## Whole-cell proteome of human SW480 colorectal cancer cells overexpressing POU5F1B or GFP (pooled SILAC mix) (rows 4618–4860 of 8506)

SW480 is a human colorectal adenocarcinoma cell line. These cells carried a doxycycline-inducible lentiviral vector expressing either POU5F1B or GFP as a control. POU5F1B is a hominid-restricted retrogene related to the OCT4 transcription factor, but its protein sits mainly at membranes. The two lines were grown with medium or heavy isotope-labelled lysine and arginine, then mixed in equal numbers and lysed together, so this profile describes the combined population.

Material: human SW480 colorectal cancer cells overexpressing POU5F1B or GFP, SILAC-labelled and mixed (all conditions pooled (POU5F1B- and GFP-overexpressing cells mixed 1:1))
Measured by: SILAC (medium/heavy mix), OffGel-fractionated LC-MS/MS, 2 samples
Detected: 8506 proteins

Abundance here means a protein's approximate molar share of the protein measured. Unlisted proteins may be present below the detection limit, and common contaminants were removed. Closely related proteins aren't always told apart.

| rank | gene | amount (ppm) |
| --- | --- | --- |
| 4618 | HDHD2 | 14 |
| 4619 | DPAGT1 | 14 |
| 4620 | THADA | 14 |
| 4621 | SNX7 | 14 |
| 4622 | PCNT | 14 |
| 4623 | PKP4 | 14 |
| 4624 | FLNC | 14 |
| 4625 | TRIM11 | 14 |
| 4626 | C14orf119 | 14 |
| 4627 | CDCA3 | 14 |
| 4628 | DHX35 | 14 |
| 4629 | NME7 | 14 |
| 4630 | MED18 | 14 |
| 4631 | TTPAL | 14 |
| 4632 | NCKIPSD | 14 |
| 4633 | DHX57 | 14 |
| 4634 | PIGX | 13 |
| 4635 | ZZEF1 | 13 |
| 4636 | HLCS | 13 |
| 4637 | KANSL2 | 13 |
| 4638 | CD320 | 13 |
| 4639 | DAPK3 | 13 |
| 4640 | ANAPC2 | 13 |
| 4641 | CDC42EP1 | 13 |
| 4642 | FKBP14 | 13 |
| 4643 | ABCB6 | 13 |
| 4644 | LARP4B | 13 |
| 4645 | CHMP6 | 13 |
| 4646 | STRIP1 | 13 |
| 4647 | AP4M1 | 13 |
| 4648 | REPIN1 | 13 |
| 4649 | PPCDC | 13 |
| 4650 | GRAMD4 | 13 |
| 4651 | RMND1 | 13 |
| 4652 | CDYL | 13 |
| 4653 | HDAC8 | 13 |
| 4654 | MORC3 | 13 |
| 4655 | DOCK7 | 13 |
| 4656 | HAUS5 | 13 |
| 4657 | H6PD | 13 |
| 4658 | USP13 | 13 |
| 4659 | POLR2I | 13 |
| 4660 | SEC24D | 13 |
| 4661 | PEX10 | 13 |
| 4662 | RWDD2A | 13 |
| 4663 | NEMF | 13 |
| 4664 | TCF7 | 13 |
| 4665 | SCML1 | 13 |
| 4666 | SPG7 | 13 |
| 4667 | NAA38 | 13 |
| 4668 | GNPDA2 | 13 |
| 4669 | LRATD2 | 13 |
| 4670 | ALAD | 13 |
| 4671 | ZNF618 | 13 |
| 4672 | CTDSPL | 13 |
| 4673 | SPTBN2 | 13 |
| 4674 | IMPACT | 13 |
| 4675 | DIS3L2 | 13 |
| 4676 | CLASP2 | 13 |
| 4677 | TYW1 | 13 |
| 4678 | HYCC1 | 13 |
| 4679 | DDX11/DDX11L8/DDX12P | 13 |
| 4680 | OSTM1 | 13 |
| 4681 | BDH2 | 13 |
| 4682 | CHAF1A | 13 |
| 4683 | SLC7A8 | 13 |
| 4684 | ZER1 | 13 |
| 4685 | FRMD8 | 13 |
| 4686 | MDN1 | 13 |
| 4687 | NT5DC3 | 13 |
| 4688 | WDR83 | 13 |
| 4689 | P4HTM | 13 |
| 4690 | ERBIN | 13 |
| 4691 | LRSAM1 | 13 |
| 4692 | CORO2B | 13 |
| 4693 | ITSN2 | 13 |
| 4694 | PEX1 | 13 |
| 4695 | PECR | 13 |
| 4696 | POGLUT2 | 13 |
| 4697 | FPGS | 13 |
| 4698 | SYNJ2 | 13 |
| 4699 | PRP4K | 13 |
| 4700 | MPZL2 | 13 |
| 4701 | SRBD1 | 13 |
| 4702 | NEMP1 | 13 |
| 4703 | METTL15 | 13 |
| 4704 | HOXB5 | 13 |
| 4705 | ACP2 | 13 |
| 4706 | POGZ | 13 |
| 4707 | ING4 | 13 |
| 4708 | DMAC1 | 13 |
| 4709 | MALSU1 | 13 |
| 4710 | GNE | 13 |
| 4711 | TAF5 | 13 |
| 4712 | ACSL5 | 13 |
| 4713 | WDCP | 13 |
| 4714 | PIK3R1 | 13 |
| 4715 | SKA1 | 13 |
| 4716 | SFR1 | 13 |
| 4717 | YAE1 | 13 |
| 4718 | RABEP2 | 13 |
| 4719 | TMEM30A | 13 |
| 4720 | IP6K1 | 13 |
| 4721 | GCHFR | 13 |
| 4722 | MST1R | 13 |
| 4723 | ARHGAP8 | 13 |
| 4724 | STARD7 | 13 |
| 4725 | CTU1 | 12 |
| 4726 | MTHFSD | 12 |
| 4727 | RNF126 | 12 |
| 4728 | SLC25A29 | 12 |
| 4729 | ZNF768 | 12 |
| 4730 | TLK2 | 12 |
| 4731 | ALKBH6 | 12 |
| 4732 | UBE2J1 | 12 |
| 4733 | L1CAM | 12 |
| 4734 | CCNDBP1 | 12 |
| 4735 | SETX | 12 |
| 4736 | MED25 | 12 |
| 4737 | RBM12B | 12 |
| 4738 | MAP3K20 | 12 |
| 4739 | IVNS1ABP | 12 |
| 4740 | SIRT3 | 12 |
| 4741 | ITFG2 | 12 |
| 4742 | RPAP1 | 12 |
| 4743 | USP24 | 12 |
| 4744 | CTH | 12 |
| 4745 | TEFM | 12 |
| 4746 | ZCRB1 | 12 |
| 4747 | PTPN9 | 12 |
| 4748 | KHDRBS3 | 12 |
| 4749 | CWC22 | 12 |
| 4750 | ARL4C | 12 |
| 4751 | HAUS3 | 12 |
| 4752 | PKMYT1 | 12 |
| 4753 | TRUB2 | 12 |
| 4754 | GATAD1 | 12 |
| 4755 | GGA3 | 12 |
| 4756 | MEAF6 | 12 |
| 4757 | NDUFAF5 | 12 |
| 4758 | TSPAN13 | 12 |
| 4759 | VEZF1 | 12 |
| 4760 | NDUFS6 | 12 |
| 4761 | SLC27A3 | 12 |
| 4762 | LMF2 | 12 |
| 4763 | INTS12 | 12 |
| 4764 | PEX16 | 12 |
| 4765 | FOXJ2 | 12 |
| 4766 | GDE1 | 12 |
| 4767 | ADARB1 | 12 |
| 4768 | PIBF1 | 12 |
| 4769 | F1MI18 | 12 |
| 4770 | NF1 | 12 |
| 4771 | PDK2 | 12 |
| 4772 | BLOC1S3 | 12 |
| 4773 | MVK | 12 |
| 4774 | CEP85 | 12 |
| 4775 | MBTPS2 | 12 |
| 4776 | MTMR14 | 12 |
| 4777 | NAA16 | 12 |
| 4778 | MTFR1 | 12 |
| 4779 | DTX3L | 12 |
| 4780 | FIGNL1 | 12 |
| 4781 | DDHD1 | 12 |
| 4782 | EXOG | 12 |
| 4783 | MORC2 | 12 |
| 4784 | ZBTB7A | 12 |
| 4785 | PLAUR | 12 |
| 4786 | VAV2 | 12 |
| 4787 | MINDY1 | 12 |
| 4788 | FDFT1 | 12 |
| 4789 | ACBD6 | 12 |
| 4790 | TAP2 | 12 |
| 4791 | USP48 | 12 |
| 4792 | GINS1 | 12 |
| 4793 | GLT8D1 | 12 |
| 4794 | OBI1 | 12 |
| 4795 | DEPDC7 | 12 |
| 4796 | CDCA2 | 12 |
| 4797 | SAPCD2 | 12 |
| 4798 | STK11IP | 12 |
| 4799 | TGFB1I1 | 12 |
| 4800 | ARK2N | 12 |
| 4801 | POLR1F | 12 |
| 4802 | SEC11C | 12 |
| 4803 | FAT1 | 12 |
| 4804 | PIMREG | 12 |
| 4805 | DPH5 | 12 |
| 4806 | YPEL5 | 12 |
| 4807 | CLN6 | 12 |
| 4808 | SLC12A9 | 12 |
| 4809 | PAK1 | 12 |
| 4810 | PHYH | 12 |
| 4811 | ZC3H7A | 12 |
| 4812 | CDKN2B | 12 |
| 4813 | MAP2K7 | 12 |
| 4814 | MIDEAS | 12 |
| 4815 | ZCCHC17 | 12 |
| 4816 | SMPDL3B | 12 |
| 4817 | DHRS2 | 12 |
| 4818 | TRAF6 | 12 |
| 4819 | GSTM4 | 12 |
| 4820 | EHMT1 | 12 |
| 4821 | MCM3AP | 12 |
| 4822 | HAUS7 | 12 |
| 4823 | MFSD10 | 12 |
| 4824 | RABGEF1 | 12 |
| 4825 | AVEN | 12 |
| 4826 | C2orf69 | 12 |
| 4827 | BORCS6 | 12 |
| 4828 | BRD8 | 12 |
| 4829 | ARHGAP5 | 12 |
| 4830 | PLK1 | 12 |
| 4831 | PHF2 | 12 |
| 4832 | TRIM27 | 12 |
| 4833 | ZCCHC9 | 12 |
| 4834 | HOOK2 | 12 |
| 4835 | COQ8A | 12 |
| 4836 | AKT2 | 12 |
| 4837 | VPS8 | 12 |
| 4838 | KRI1 | 12 |
| 4839 | HECTD1 | 12 |
| 4840 | HSD17B7 | 12 |
| 4841 | BUB1B | 12 |
| 4842 | SLC7A6 | 12 |
| 4843 | STEAP1 | 12 |
| 4844 | CCNY | 12 |
| 4845 | WASF3 | 12 |
| 4846 | SLC67A1 | 12 |
| 4847 | PGM2L1 | 12 |
| 4848 | BLOC1S5 | 12 |
| 4849 | KLC3 | 12 |
| 4850 | CACTIN | 12 |
| 4851 | NCK2 | 12 |
| 4852 | CEP44 | 11 |
| 4853 | INPP5D | 11 |
| 4854 | INPPL1 | 11 |
| 4855 | SREK1IP1 | 11 |
| 4856 | TNFRSF1B | 11 |
| 4857 | ECSIT | 11 |
| 4858 | ACP6 | 11 |
| 4859 | ERCC5 | 11 |
| 4860 | CEP170 | 11 |